Ca4 Carbonic anhydrase 4 in Mus musculus

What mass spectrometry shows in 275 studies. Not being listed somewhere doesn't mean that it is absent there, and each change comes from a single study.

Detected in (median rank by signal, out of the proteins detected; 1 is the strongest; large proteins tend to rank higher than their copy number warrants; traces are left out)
* sperm — no. 73 of 4200 (3 studies, 53 to 260)
* cerebral microvessels — no. 140 of 2300 (1 study)
* forebrain — no. 280 of 7600 (1 study)
* lung endothelial cells — no. 130 of 900 (1 study)
* intestinal epithelial cells — no. 430 of 7300 (1 study)
* brain endothelial cells — no. 300 of 3100 (7 studies, 100 to 460)
* skeletal muscle endothelial cells — no. 160 of 810 (1 study)
* lung — no. 440 of 5400 (20 studies, middle half 300 to 820)
* gonadal white adipocytes — no. 540 of 7600 (1 study)
* liver-recruited macrophages — no. 440 of 4600 (1 study)
* heart endothelial cells — no. 210 of 820 (1 study)
* embryo — no. 560 of 5700 (1 study)
* adipose tissue — no. 640 of 6500 (1 study)
* colonic mucus — no. 320 of 1500 (1 study)
* feces (microbial community with Mus musculus) — no. 210 of 530 (2 studies, 180 to 250)
* brown adipose tissue — no. 630 of 4500 (10 studies, middle half 590 to 720)
* gonadal white adipose tissue — no. 310 of 1000 (1 study)
* colon epithelial cells — no. 730 of 5800 (4 studies, 540 to 1300)
* gonadal adipose tissue — no. 810 of 6400 (1 study)
* lung neutrophils — no. 680 of 3800 (1 study)
* cortical GFP-negative cells — no. 750 of 3900 (2 studies, 550 to 950)
* subcutaneous white adipose tissue — no. 960 of 6100 (3 studies, 890 to 2500)
* epididymal white adipose tissue — no. 890 of 4800 (3 studies, 710 to 1100)
* cerebellum — no. 830 of 3500 (10 studies, middle half 560 to 1000)
* colon epithelium (Mus musculus with Citrobacter rodentium) — no. 1100 of 6300 (1 study)
* distal colon — no. 1200 of 6000 (1 study)
* feces — no. 480 of 990 (1 study)
* kidney tubules — no. 1200 of 6100 (2 studies, 1200 to 1300)
* visceral adipose tissue — no. 1300 of 6300 (2 studies, 730 to 1800)
* subcutaneous adipose tissue — no. 1400 of 6200 (2 studies, 640 to 2100)
* Purkinje cells — no. 950 of 2600 (1 study)
* astrocytes — no. 1500 of 6200 (1 study)
* bone marrow-derived dendritic cells — no. 990 of 2600 (1 study)
* neural stem cells — no. 1100 of 3100 (1 study)
* urine — no. 940 of 2000 (1 study)
* large intestine — no. 1900 of 7300 (1 study)
* proximal colon — no. 1800 of 5900 (1 study)
* bone marrow-derived dendritic cells (Mus musculus with Murine coronavirus) — no. 1200 of 2600 (1 study)
* jejunum — no. 2000 of 7600 (2 studies, 810 to 3300)
* small intestine epithelium — no. 1800 of 4900 (1 study)
* cecal submucosal edema — no. 1100 of 2100 (1 study)
* kidney — no. 1900 of 5500 (22 studies, middle half 1500 to 2100)
* heart — no. 1700 of 4300 (22 studies, middle half 1400 to 2300)
* cerebral cortex — no. 2100 of 6300 (11 studies, middle half 1900 to 2300)
* cecum — no. 1700 of 4200 (1 study)
* hippocampus — no. 1900 of 4800 (29 studies, middle half 1600 to 2300)
* glomerulus — no. 1800 of 4200 (3 studies, 690 to 4100)
* left ventricle — no. 1900 of 4900 (4 studies, 920 to 3200)
* colon — no. 1600 of 3400 (11 studies, middle half 1500 to 1900)
* cortex — no. 2000 of 5400 (2 studies, 1600 to 2500)
* heart left ventricle — no. 2000 of 5100 (2 studies, 1100 to 3000)
* alveolar macrophages — no. 1900 of 4000 (1 study)
* microglia — no. 2500 of 6100 (6 studies, 920 to 4200)
* heart infarct border zone — no. 1700 of 2900 (1 study)
* brain — no. 2500 of 5800 (35 studies, middle half 1800 to 2800)
* small intestine — no. 2600 of 6000 (2 studies, 2400 to 2800)
* intestine — no. 2300 of 4500 (3 studies, 1500 to 2700)
* muscle — no. 2000 of 3500 (1 study)
* gastruloids — no. 2600 of 5500 (1 study)
* lung tumor — no. 2500 of 5000 (2 studies, 1800 to 3100)
* soleus muscle — no. 2400 of 4900 (4 studies, 2200 to 2800)
* head — no. 2700 of 5800 (1 study)
* right ventricle — no. 2500 of 4900 (3 studies, 840 to 3300)
* hippocampal CA pyramidal cell layer — no. 2200 of 3800 (1 study)
* cardiomyocytes — no. 2700 of 5800 (2 studies, 2000 to 3500)
* ileum — no. 2800 of 6100 (1 study)
* diaphragm — no. 2900 of 6100 (1 study)
* prefrontal cortex — no. 2800 of 5600 (4 studies, 2700 to 3400)
* stomach — no. 3400 of 7400 (2 studies, 3200 to 3600)
* thalamus — no. 3800 of 8800 (1 study)
* dentate gyrus granule cell layer — no. 2500 of 3700 (1 study)
* embryonic stem cells — no. 2900 of 4900 (4 studies, 1600 to 4700)
* frontal cortex — no. 2800 of 4200 (1 study)
* gastrocnemius muscle — no. 2900 of 4700 (2 studies, 2800 to 3000)
* skeletal muscle — no. 3600 of 6600 (2 studies, 3000 to 4200)
* striatum — no. 3600 of 6700 (4 studies, 3000 to 4400)
* pancreas — no. 3800 of 7400 (2 studies, 3400 to 4200)
* hippocampal graft (Homo sapiens with Mus musculus) — no. 4000 of 7600 (1 study)
* dorsal root ganglion — no. 4600 of 8800 (2 studies, 4200 to 4900)
* hypothalamus — no. 4100 of 6800 (2 studies)
* sciatic nerve — no. 4300 of 7000 (3 studies, 4200 to 4600)
* liver — no. 4800 of 8100 (2 studies, 3100 to 6600)
* pancreatic islets — no. 5100 of 8500 (2 studies, 4800 to 5300)
* kidney glomerulus — no. 5600 of 8800 (1 study)
* glomeruli — no. 6700 of 9700 (1 study)

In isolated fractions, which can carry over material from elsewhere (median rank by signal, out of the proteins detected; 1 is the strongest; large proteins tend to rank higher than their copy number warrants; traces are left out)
* brain microvessels, microvascular fragments — no. 57 of 9100 (1 study)
* lung, integral membranes — no. 160 of 2200 (1 study)
* lung, nuclear extract — no. 310 of 7400 (1 study)
* lung, extracellular vesicles — no. 320 of 2600 (1 study)
* placenta, extracellular vesicles — no. 320 of 1200 (1 study)
* lung, insoluble fraction — no. 460 of 2000 (1 study)
* kidney, integral membranes — no. 510 of 1700 (1 study)
* hippocampus, synaptosomes — no. 910 of 5600 (2 studies, 460 to 1400)
* gonadal white adipocytes, culture medium — no. 1100 of 6900 (1 study)
* brain, extracellular vesicles — no. 850 of 3700 (1 study)
* brown adipose tissue, mitochondria — no. 1100 of 4300 (1 study)
* brain, membranes — no. 1100 of 4000 (2 studies, 890 to 1300)
* brain and spinal cord, myelin — no. 1300 of 4400 (1 study)
* cerebral cortex, synaptosomes — no. 1900 of 8100 (1 study)
* kidney, nuclear extract — no. 2000 of 7200 (1 study)

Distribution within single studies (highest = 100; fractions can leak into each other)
* kidney 100, brain 82, liver 26
* lung 100, kidney 5
* cerebellum 100, hippocampus 42, cerebral cortex 40
* brain 100, kidney 76, liver 28
* lung 100, gonadal adipose tissue 44, subcutaneous white adipose tissue 39, kidney 28, down to stomach 6
* dorsal spinal cord 100, dorsal root ganglion 62, sciatic nerve 58, paw skin 26

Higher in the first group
* voluntary wheel running vs sedentary, male mice at ZT4 [biceps femoris muscle of young mice]: 2.1x (n=3)
* voluntary wheel running vs sedentary, female mice at ZT4 [biceps femoris muscle of young mice]: 3.1x (n=3)
* FOXO inhibitor vs none, both under mTOR inhibitor for 5 days [single pre-implantation mouse embryos]: 2.2x (n=4)
* 4 weeks vs 1 week of age [brain of C57BL/6J mice]: 6.6x (n=9)
* pexidartinib (PLX3397) microglia depletion vs untreated control [cerebrospinal fluid of 3-month-old C57BL/6J mice]: 8.1x (n=9)
* C. rodentium-attached vs non-attached cells, wild-type infection at 6 dpi [EpCAM+ colonic epithelial cells sorted from distal colon of C57BL/6 mice]: 1.9x (n=3)
* C. rodentium-attached vs non-attached cells, CRM12 infection at 6 dpi [EpCAM+ colonic epithelial cells sorted from distal colon of C57BL/6 mice]: 1.3x (n=3)
* 48 h of epiblast-like cell induction vs untreated [mouse embryonic stem cells (E14TG2a) differentiated towards epiblast-like cells]: 21x (n=4)
* 72 h of epiblast-like cell induction vs untreated [mouse embryonic stem cells (E14TG2a) differentiated towards epiblast-like cells]: 54x (n=4)
* serum/LIF steady state vs 2iL ground state [mouse E14Tg2a embryonic stem cells]: quantified only in SL steady state (n=3)
* epiblast-like stem cells (72 h) vs 2iL ground state [mouse E14Tg2a embryonic stem cells]: quantified only in EpiLSC (n=3)
* 2iL to serum/LIF for 3 days vs 2iL [mouse E14Tg2a embryonic stem cells]: quantified only in SL day 3 (n=3)
* 2iL to serum/LIF for 7 days vs 2iL [mouse E14Tg2a embryonic stem cells]: quantified only in SL day 7 (n=3)
* epiblast-like cells (48 h differentiation) vs naive embryonic stem cells, both wild type [epiblast-like cells differentiated for 48 h from mouse J1 embryonic stem cells vs naive mouse J1 embryonic stem cells cultured in 2i/LIF]: 5x (n=3)
* 4 weeks vs 1 week of age [kidney of C57BL/6J mice]: 1.5x (n=10)
* voluntary wheel running vs sedentary, female mice at ZT16 [quadriceps muscle of young mice]: 2.1x (n=3)
* imiquimod with vehicle gel vs vehicle gel only [back skin of adult mice]: 1.6x (n=6)

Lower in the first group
* Pex2 knockout vs control [cerebellum of 10-day-old mice]: 2.6x (n=5)
* DSS colitis day 80 vs healthy [decellularized extracellular matrix of colon from mice]: 3.7x (n=5)
* Citrobacter rodentium infection (14 days) vs uninfected, in Dhps floxed mice [isolated colonic epithelial cells of mice]: 2.6x (n=4)
* 4 weeks high-fat diet then 4 weeks chow vs 8 weeks regular chow [epididymal visceral white adipose tissue of mice]: 4.1x (n=5)
* 72 h vs 0 h [mouse embryonic stem cell-derived gastruloids]: 2.7x (n=3)
* 96 h vs 0 h [mouse embryonic stem cell-derived gastruloids]: 2.2x (n=3)
* 120 h vs 0 h [mouse embryonic stem cell-derived gastruloids]: 2.7x (n=3)
* medium from Atg7 knockout adipocytes vs medium from wild type adipocytes, both on high-fat diet [medium conditioned for 24 h by gonadal white adipose tissue adipocytes from high-fat-diet-fed mice]: 4.8x (n=4)
* heterozygous Chchd10 mutant knock-in vs wild type [heart tissue of mice]: 2.2x (n=4)
* cardiac-specific Cox10 knockout vs wild type [heart of young mice]: 1.4x (n=5)
* AAV wild-type Rbm20 vs PBS, in wild-type mice [hearts of mice]: 1.6x (n=4)
* wild-type Citrobacter rodentium infection vs uninfected [intestinal epithelial cells isolated from the colon of mice]: 1.6x (n=2)
* unilateral ureteral obstruction vs sham operation [kidney of adult mice]: quantified only in Sham (n=5)
* 30% caloric restriction vs ad libitum feeding, both with vehicle [kidney of adult male C57Bl6 mice]: 1.5x (n=5)
* sepsis-associated acute kidney injury vs sepsis without kidney injury, both 24 h after LPS [kidney of adult male C57BL/6 mice]: 2x (n=6)
* ischemia-reperfusion injury vs sham, both on control diet [kidney of male mice]: 1.6x (n=3)
* bleomycin-induced fibrosis at day 28 vs healthy day 0 [lung tissue of mice]: 2.1x (n=4)
* bleomycin vs saline, in Vcan heterozygous mice [lung tissue of mice]: 2.9x (n=3)
* bleomycin (21 days) vs PBS, in wild type [lung of adult C57BL/6J mice]: 1.5x (n=3)
* Mettl9 knockout vs wild type [neural stem cells differentiated in culture from mouse E14 embryonic stem cells]: 1.8x (n=3)
* spared nerve injury vs sham surgery, 14 days after [sciatic nerve of 4-week-old female mice]: 1.9x (n=5)
* spared nerve injury vs sham surgery, 14 days after [sciatic nerve of 4-week-old male mice]: 2.1x (n=6)

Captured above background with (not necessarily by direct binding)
* light irradiation (100 mA) vs no light [biotin-labeled proteins enriched from mouse cerebellum after in vivo photo-proximity labeling with GRID2 nanobody Nb381-DBF and labeling reagent 2]: quantified only in light 100 mA (n=2)
* light irradiation (50 mA) vs 0 mA [biotin-labeled proteins enriched from mouse cerebellum after in vivo photo-proximity labeling with GRID2 nanobody Nb381-DBF and labeling reagent 2]: quantified only in light 50 mA (n=2)

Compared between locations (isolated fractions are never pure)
* brain capillary fraction vs whole brain lysate [Mus musculus]: 24x higher (n=4)
* isolated brain endothelial cells vs full brain tissue [Mus musculus]: 18x higher (n=4)
* cerebellum vs hippocampus, males [Mus musculus synaptic membranes]: 7.6x higher (n=4)
* GFP-positive interneurons vs GFP-negative cells, both sham [Mus musculus]: 22x lower (n=6)
* distal vs proximal colon epithelium [Mus musculus]: 2.8x higher (n=4)
* dorsal spinal cord vs dorsal root ganglia [Mus musculus]: 1.6x higher (n=6)
* RFP-positive vs reporter-negative cells [FACS-sorted cells from mouse embryonic stem cell-derived gastruloids]: quantified only in RFP-positive (n=3)
* villi vs crypts, both pair-fed [Mus musculus]: 2x higher (n=7)
* kidney vs brain [Mus musculus]: 1.3x lower (n=2)
* kidney vs liver, ZT4 [Mus musculus nuclear extract]: quantified only in Kidney ZT4 (n=3)
* kidney vs liver, ZT7 [Mus musculus nuclear extract]: quantified only in Kidney ZT7 (n=3)
* Lgr5-high cells vs Lgr5-low cells [Mus musculus]: 2.3x lower (n=12)
* liver vs brain [Mus musculus]: 3.2x lower (n=2)
* liver vs brain [Mus musculus]: 3.7x lower (n=2)
* lung vs kidney [Mus musculus]: 17x higher (n=3)
* lung vs liver, ZT7 [Mus musculus nuclear extract]: quantified only in Lung ZT7 (n=3)